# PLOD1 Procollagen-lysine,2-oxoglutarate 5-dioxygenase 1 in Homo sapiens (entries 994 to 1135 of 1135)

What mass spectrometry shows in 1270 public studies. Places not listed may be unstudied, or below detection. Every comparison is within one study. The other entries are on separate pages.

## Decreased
term vs second trimester gestation [extracellular vesicles isolated from human amniotic fluid]: 2.5x (n=6)
SARS-CoV-2 infection vs mock [primary human brain astrocytes cultured from healthy cortical tissue]: 1.6x (n=3)
HIV-1 and SARS-CoV-2 co-infection vs mock [primary human brain astrocytes cultured from healthy cortical tissue]: 1.5x (n=3)
prototypic OROV BeAn infection vs mock [brain organoids derived from human induced pluripotent stem cells]: 2.3x (n=3)
novel reassortant OROV infection vs mock [brain organoids derived from human induced pluripotent stem cells]: 2.3x (n=3)
SARS-CoV-2 infection (24 h) vs mock [human Calu-3 cells]: 1.7x (n=3)
day 70 vs day 0 of differentiation [human cerebral organoids derived from stem cells]: 1.4x (n=4)
day 120 vs day 0 of differentiation [human cerebral organoids derived from stem cells]: 1.4x (n=4)
cortical organoids (IDMA medium) vs undifferentiated iPSCs [10-week cortical organoids differentiated from human induced pluripotent stem cells vs human induced pluripotent stem cells (UCLiOO017-A-1 line)]: 2.5x (n=3)
cortical organoids (BrainPhys medium) vs undifferentiated iPSCs [10-week cortical organoids differentiated from human induced pluripotent stem cells vs human induced pluripotent stem cells (UCLiOO017-A-1 line)]: 2.8x (n=3)
everolimus vs DMSO [CT5-3hTERT cancer-associated fibroblast spheroids]: 1.6x (n=3)
Torin vs DMSO [cultured human cells (FamC set)]: 1.3x (n=4)
leader vs follower subpopulation [conditioned medium of human H1299 leader subpopulation cells vs conditioned medium of human H1299 follower subpopulation cells]: 2.7x (n=4)
14 days of differentiation (PBS) vs undifferentiated [human neural stem cells differentiated in culture for 14 days vs human neural stem cells in culture]: 2.7x (n=3)
120 days of differentiation vs undifferentiated stem cells [human neocortex-derived neuroepithelial stem cell cultures]: 3.7x (n=2)
3D bioreactor vs 2D plate culture, exomeres [conditioned medium of human DiFi colorectal cancer cells]: 2.5x (n=3)
3D bioreactor vs 2D plate culture, supermeres [conditioned medium of human DiFi colorectal cancer cells]: 20x (n=3)
Q-VD-OPh vs DMSO vehicle [normal human epidermal keratinocytes cultured from neonatal foreskin]: 1.5x (n=3)
orthochromatic stage vs polychromatophilic stage [FACS-sorted erythroid cells from in vitro differentiation of human CD34+ hematopoietic stem and progenitor cells]: 1.9x (n=4)
hypoxia (1% O2, 1 week) vs normoxia (21% O2) [human HEK293 wild-type cells]: 1.6x (n=3)
HNF4A DNA-binding domain deletion vs wild type, at day 9 [hepatic progenitor cells (day 9 of differentiation) derived from human embryonic stem cells]: 2.5x (n=4)
HNF4A DNA-binding domain deletion vs wild type, at day 16 [immature hepatocytes (day 16 of differentiation) derived from human embryonic stem cells]: 2.2x (n=4)
5 uM alpha-amanitin (24 h) vs DMSO control [secretome (conditioned medium) of human Huh-7 cells]: 1.5x (n=2)
Zika virus infection vs mock, in empty-vector control cells [human Huh7.5 hepatoma cells transduced with lentivirus]: 3.5x (n=4)
dengue virus 2 infection vs mock, in empty-vector control cells [human Huh7.5 hepatoma cells transduced with lentivirus]: 4x (n=5)
iPSC 201B7 vs parental dermal fibroblasts [human induced pluripotent stem cells 201B7 vs human dermal fibroblasts HDF1388 in culture]: 5.4x (n=3)
IFNγ plus LPS (48 h) vs untreated [macrophages differentiated from human induced pluripotent stem cells]: 1.7x (n=3)
IFNγ plus LPS vs IL-4 (48 h) [macrophages differentiated from human induced pluripotent stem cells]: 1.7x (n=3)
day 10 of neuronal differentiation vs undifferentiated iPSCs [human KOLF2.1J iPSCs differentiated into neurons in culture]: 1.9x (n=5)
day 14 of neuronal differentiation vs undifferentiated iPSCs [human KOLF2.1J iPSCs differentiated into neurons in culture]: 1.9x (n=5)
day 21 of neuronal differentiation vs undifferentiated iPSCs [human KOLF2.1J iPSCs differentiated into neurons in culture]: 2x (n=5)
day 28 of neuronal differentiation vs undifferentiated iPSCs [human KOLF2.1J iPSCs differentiated into neurons in culture]: 2.6x (n=5)
apical-out suspension culture vs Matrigel culture, both in differentiation medium for 6 days [human jejunal enteroids derived from adult stem cells]: 2.3x (n=4)
differentiation day 1 (24 h) vs proliferating myoblasts (day -1) [immortalized human KM155C25 skeletal muscle satellite cells]: 1.3x (n=3)
differentiation day 2 (48 h) vs proliferating myoblasts (day -1) [immortalized human KM155C25 skeletal muscle satellite cells]: 1.5x (n=3)
differentiation day 3 (72 h) vs proliferating myoblasts (day -1) [immortalized human KM155C25 skeletal muscle satellite cells]: 1.4x (n=3)
differentiation day 4 (96 h) vs proliferating myoblasts (day -1) [immortalized human KM155C25 skeletal muscle satellite cells]: 1.4x (n=3)
bicalutamide-resistant vs parental [human LNCaP prostate cancer cells grown as 3D organoids in matrix]: 1.5x (n=4)
apalutamide-resistant vs parental [human LNCaP prostate cancer cells grown as 3D organoids in matrix]: 2.3x (n=4)
CL1-5 cell line vs CL1-0 cell line [membrane proteins from human lung adenocarcinoma cell lines]: 1.6x (n=3)
CPYPP (10 µM, 24 h) vs untreated [human MDA-MB-435 cells]: 2.3x (n=2)
100 nM crenolanib vs DMSO control [extracellular vesicles secreted by human MOLM-14 acute myeloid leukemia cells]: 1.4x (n=3)
M1 polarization (LPS + IFN-gamma) vs M2 polarization (IL-4 + IL-13) [in vitro polarized macrophages derived from blood monocytes of healthy donors]: 2.4x (n=3)
day 10 vs day 1 of differentiation, without IGF1 [primary human myotubes differentiated in culture from skeletal muscle myoblasts in serum-free medium]: 1.8x (n=4)
long-term zinc treatment vs untreated [human PC-3 prostate cancer cells]: 1.7x (n=3)
β-boswellic acid (50 µM, 48 h) vs untreated [human PC-3 prostate cancer cells]: 1.7x (n=3)
castration-resistant VCaP-CR vs hormone-naive VCaP tumours [orthotopic tumours from human VCaP prostate cancer cells grown in the prostate of male nude mice]: 3.1x (n=3)
day 8 vs day 0 of neuronal induction, 2D culture [human ReNcell neural stem cells differentiated into neurons]: 1.6x (n=2)
day 18 vs day 0 of neuronal induction, 2D culture [human ReNcell neural stem cells differentiated into neurons]: 1.4x (n=2)
enlarged cells vs contact-inhibited cells, both in palbociclib for 6 days [human RPE1 cells arrested in G1 with palbociclib]: 1.5x (n=3)
KSFM vs MEM culture medium in RWPE-1 cells [human RWPE-1 benign prostate epithelial cells]: 1.6x (n=3)
10 µM TBBPA vs DMSO (4 days) [in vitro differentiated human SGBS adipocytes]: 1.6x (n=4)
rosiglitazone vs DMSO (8 days) [in vitro differentiated human SGBS adipocytes]: 1.6x (n=3)
10 µM TBBPA vs DMSO (8 days) [in vitro differentiated human SGBS adipocytes]: 2.2x (n=4)
10 µM TCBPA vs DMSO (8 days) [in vitro differentiated human SGBS adipocytes]: 1.8x (n=4)
retinoic acid (7 days) vs vehicle [human SH-SY5Y neuroblastoma cells]: quantified only in vehicle 7 d (n=3)
differentiated vs undifferentiated, wild type [human SH-SY5Y neuroblastoma cells]: 2.3x (n=3)
periprosthetic joint infection vs non-infectious arthroplasty failure [sonicate fluid from arthroplasty components removed at revision surgery from people]: 3x (n=24)
SW620 vs SW480 cells [human SW620 colorectal adenocarcinoma cells vs human SW480 colorectal adenocarcinoma cells]: 1.6x (n=3)
DON vs untreated [human U1 promonocytic cells latently infected with HIV-1]: 1.3x (n=3)
DON plus prostratin vs untreated [human U1 promonocytic cells latently infected with HIV-1]: 1.3x (n=3)
32 °C vs 37 °C in non-silencing control cells [human U-2 OS osteosarcoma cells]: 2.1x (n=4)
32 °C vs 37 °C in CPSF6 knockdown cells [human U-2 OS osteosarcoma cells]: 1.8x (n=4)
1 mM glyoxal (48 h) vs untreated [primary human umbilical vein endothelial cells (HUVEC) cultured in vitro]: 1.6x (n=4)

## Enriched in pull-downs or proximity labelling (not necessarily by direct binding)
HA-EDEM2 pull-down vs empty vector pull-down [anti-HA pull-downs from human A375 melanoma cells]: 17x (n=3)
AHA-labeled newly synthesized protein enrichment vs methionine-only negative control, both untreated [newly synthesized proteins enriched by click chemistry from culture medium of human A375 melanoma cells]: 7.9x (n=4)
HA-calnexin pull-down vs HA tag alone, mock-infected [anti-HA pull-downs from human A549 cells constitutively expressing HA-tagged proteins]: 3.8x (n=4)
calnexin-HA pull-down vs untagged-cell pull-down, mock-infected [anti-HA pull-downs of ER-enriched post-mitochondrial fractions from human A549 cells]: 19x (n=6)
V5-MSR1 pull-down vs V5-EGFP pull-down, both after IFNα [anti-V5 pull-downs from human A549 cells expressing doxycycline-induced V5-tagged proteins]: 1700x (n=3)
TMEM192-HA Lyso-IP of wild type cells vs cells without HA tag [anti-HA Lyso-IP from human ARPE19 cells]: 3.2x (n=4)
RP11-433J24.5 microprotein pull-down vs FLAG control [anti-FLAG pull-downs from human cells expressing FLAG-tagged constructs]: quantified only in RP11-433J24.5 bait (n=3)
APEX-KCNK3 pull-down vs YFP or empty-vector control [streptavidin pull-downs of biotinylated proteins from human cells expressing APEX constructs]: 4.9x (n=3)
C-terminally tagged ULK1 pull-down vs HA-miniTURBO-GFP [anti-HA affinity purifications from human cells stably expressing HA-tagged constructs]: 7.2x (n=3)
N-terminally tagged ATG13 pull-down vs HA-miniTURBO-GFP [anti-HA affinity purifications from human cells stably expressing HA-tagged constructs]: 3.3x (n=3)
C-terminally tagged ATG13 pull-down vs HA-miniTURBO-GFP [anti-HA affinity purifications from human cells stably expressing HA-tagged constructs]: 3.1x (n=3)
tcDNA phosphorothioate SSO pull-down vs beads alone [streptavidin bead pull-downs from lysates of differentiated human KM571 muscle cells]: quantified only in tcDNA SSO (n=3)
tcDNA TSB-C1 pull-down vs beads alone [streptavidin bead pull-downs from lysates of differentiated human KM571 muscle cells]: quantified only in tcDNA TSB-C1 (n=3)
HA lysosome IP vs FLAG control IP, both DMSO-treated [lysosome immunoprecipitates (LysoIP, HA-tagged) from patient-derived glioblastoma stem-like cells vs FLAG-tag control immunoprecipitates from patient-derived glioblastoma stem-like cells]: 2.2x (n=4)
anti-PDZD8 immunoprecipitation vs no-antibody control [immunoprecipitates from DSP-crosslinked human HCT116 cells]: 3.8x (n=3)
anti-Protrudin immunoprecipitation vs no-antibody control [immunoprecipitates from DSP-crosslinked human HCT116 cells]: 22x (n=3)
FLAG-BAD pull-down vs empty vector pull-down [anti-FLAG pull-downs from human HCT116 colon cancer cells]: 2.2x (n=6)
FLAG-MAPK1 pull-down vs empty vector pull-down [anti-FLAG pull-downs from human HCT116 colon cancer cells]: 3.4x (n=6)
ZCCHC4-GFP pull-down vs GFP alone [anti-GFP pull-downs from human HEK293 cells expressing ZCCHC4-GFP vs anti-GFP pull-downs from human HEK293 cells expressing GFP]: quantified only in ZCCHC4-GFP (n=6)
wild-type eGFP-FUS co-IP vs FLAG-eGFP control co-IP [anti-GFP co-IPs from human HEK293T cells expressing eGFP-tagged proteins]: quantified only in WT FUS (n=3)
P525L eGFP-FUS co-IP vs FLAG-eGFP control co-IP [anti-GFP co-IPs from human HEK293T cells expressing eGFP-tagged proteins]: quantified only in P525L FUS (n=3)
LCA5 pull-down vs RAF1 control pull-down, in TTC30B knockout cells [Strep/FLAG-tag pull-downs from human HEK293T cells]: 2.3x (n=4)
LCA5 pull-down vs RAF1 control pull-down, in TTC30A/B double knockout cells [Strep/FLAG-tag pull-downs from human HEK293T cells]: 2.8x (n=4)
GPER1-APEX2 proximity labelling vs APEX2-NES control [streptavidin pull-downs of biotinylated proteins from human HEK293T cells transiently expressing APEX2 fusion proteins]: 9.8x (n=3)
GPER1-APEX2 with estradiol vs APEX2-NES control [streptavidin pull-downs of biotinylated proteins from human HEK293T cells transiently expressing APEX2 fusion proteins]: 11x (n=3)
HA-PRRC2B long pull-down vs HA-mCherry control [anti-HA pull-downs from human HEK293T cells transiently expressing HA-tagged proteins]: 3.6x (n=4)
RPL28-9xFLAG pull-down vs parental HEK293T pull-down [anti-FLAG pull-downs from human HEK293T cells]: 2.1x (n=4)
single-stranded DNA oligomer 034 pull-down vs beads only [lysates of interferon-treated, differentiated HBV-replicating HepG2H1.3 cells, pulled down with streptavidin beads]: 2.3x (n=4)
FLAG-BAD pull-down vs empty vector pull-down [anti-FLAG pull-downs from human HKE3 colon cancer cells]: 2.4x (n=6)
cZNF292 circRNA probe pull-down vs control probe pull-down [2'O-Me RNA antisense affinity purifications from human umbilical vein endothelial cells (HUVEC) lysates]: 3.2x (n=8)
STAT1-TurboID vs TurboID-GFP, no IFN-α2 [streptavidin pull-downs of biotinylated proteins from human MRC-5/hTERT lung fibroblasts expressing TurboID fusions]: 2.4x (n=3)
TYK2-TurboID vs TurboID-GFP-NES, no IFN-α2 [streptavidin pull-downs of biotinylated proteins from human MRC-5/hTERT lung fibroblasts expressing TurboID fusions]: 2.7x (n=3)
Ac4GalNAz-labelled pull-down vs vehicle (DMSO) pull-down [streptavidin pull-downs of newly synthesized extracellular matrix proteins from human NCI-H358 lung carcinoma cell tumoroids]: quantified only in tumoroid Ac4GalNAz (n=4)
probe PP-2 vs parent compound without probe [biotin-neutravidin enrichments of photo-crosslinked, clicked proteins from human SJSA-1 osteosarcoma cells]: quantified only in probe (n=4)
anti-SUMO2/3 IP vs control IgG IP, in SENP3 knockout cells [immunoprecipitates from human U2OS cells]: 2.6x (n=3)
G3BP1-APEX vs NES-APEX pull-down, both with QUMA-1 and arsenate stress [streptavidin pull-downs of APEX-biotinylated proteins from tetracycline-induced human U2OS cells under sodium arsenate stress]: 2x (n=4)

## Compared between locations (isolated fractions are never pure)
primary adipocytes vs stromal vascular fraction [Homo sapiens]: 2.6x lower (n=7)
blood outgrowth endothelial cells vs umbilical vein endothelial cells, both untreated [Homo sapiens]: 2.7x higher (n=3)
immune-enriched vs tumor-enriched cellular neighborhood [archival FFPE triple-negative breast cancer tissue, laser-microdissected cellular neighborhoods]: 2.1x lower (n=4)
CAF secretome vs colorectal cancer cell secretome [Homo sapiens culture medium]: 2.5x higher (n=9)
cancer-associated fibroblasts vs cancer cell lines [Homo sapiens]: 4.5x higher (n=3)
P1 subpopulation vs unfractionated bulk sEVs [Homo sapiens cardiac progenitor cells extracellular vesicles]: 3.8x lower (n=4)
P1 vs P2 subpopulation [small extracellular vesicles from human cardiac progenitor cell cultures, SEC-separated]: 4.8x lower (n=4)
isolated cerebral vessels vs bulk cortical tissue [cortical brain tissue of healthy adult humans]: 8.8x higher (n=4)
DCX-YFP high vs DCX-YFP negative cells, time point 1 [FACS-sorted cells from human cerebral organoids carrying a DCX-YFP reporter]: 4.2x lower (n=3)
extracellular vesicles vs input CSF [Homo sapiens cerebrospinal fluid]: 4.1x higher (n=2, technical repeats)
cultured fibroblasts vs cultured keratinocytes [Homo sapiens]: 2.9x higher (n=5)
supermeres vs extracellular vesicle pellet, 3D culture [conditioned medium of human DiFi colorectal cancer cells]: 7.8x lower (n=3)
embryonic stem cells vs foreskin fibroblasts [Homo sapiens]: 17x lower (n=3)
fibroblasts vs embryonic stem cells [Homo sapiens]: 6.7x higher (n=3)
fibroblasts vs iPSCs [Homo sapiens]: 4.2x higher (n=3)
foreskin fibroblasts vs H9 embryonic stem cells [Homo sapiens]: 2.6x higher (n=3)
foreskin fibroblasts vs HS980 embryonic stem cells [Homo sapiens]: 3.1x higher (n=3)
nuclear vs cytoplasmic fraction, mock-infected [Homo sapiens foreskin fibroblasts]: 2.7x lower (n=3)
plasma membrane vs crude membrane in HBMEC/ciB cells [Homo sapiens HBMEC/ciB cells]: 1.9x lower (n=3)
HBMEC/ciB vs hCMEC/D3 plasma membrane [Homo sapiens plasma membrane]: 1.7x higher (n=3)
plasma membrane vs crude membrane in hCMEC/D3 cells [Homo sapiens hCMEC/D3 cells]: 2.1x lower (n=3)
immortalized HCMEC/D3 cells vs primary HBMVEC [Homo sapiens]: 2.2x lower (n=3)
nuclear fraction vs cytoplasmic fraction [Homo sapiens HEK293F cells]: 1.6x lower (n=4)
microsomes vs cell lysate [human HEK293T cells expressing cleavable epitope-tagged REEP5]: 2.1x higher (n=3)
microsomes vs cell lysate [human HEK293T cells expressing cleavable epitope-tagged SEC61b]: 1.9x higher (n=3)
hepatic stellate cells vs hepatocytes [Homo sapiens]: 25x higher (n=3)
HT-29 cells vs iPSCs [Homo sapiens]: 1.7x lower (n=3)
HUVECs vs iPSCs [Homo sapiens]: 6.3x higher (n=3)
hiPS cells vs HEK293 cells, both carrying inducible KRAB-dCas9 [Homo sapiens]: 2.6x lower (n=3)
neurites vs somata, wild-type ZNF804A [Homo sapiens iPSC-derived cortical neurons]: 1.8x lower (n=5)
KURAMOCHI vs OVSAHO cells [Homo sapiens]: 2x higher (n=6)
KURAMOCHI vs NIHOVCAR3 cells [Homo sapiens]: 2.8x higher (n=6)
KURAMOCHI vs CAOV3 cells [Homo sapiens]: 3.5x higher (n=6)
liver sinusoidal endothelial cells vs hepatocytes [Homo sapiens]: 12x higher (n=3)
MCF-7 vs HEK293 cells [Homo sapiens]: 5x lower (n=3)
MoVes vs small EVs [extracellular vesicles from human MDA-MB-231 breast cancer cells]: 2.3x higher (n=3)
extracellular vesicle fraction vs soluble factor fraction [serum-free conditioned medium of human MRC5 lung fibroblasts]: 3.4x lower (n=5)
stroma vs tumor epithelium [Homo sapiens]: 2.7x higher (n=15)
RKO cells vs iPSCs [Homo sapiens]: 1.5x higher (n=3)
SCC-25 cells vs HSC-6 cells [Homo sapiens]: 2.3x higher (n=3)
fibroblast-like synoviocytes vs mesenchymal stromal cells [Homo sapiens]: 1.8x lower (n=5)
whole adipose tissue vs stromal vascular fraction [Homo sapiens]: 2.5x lower (n=7)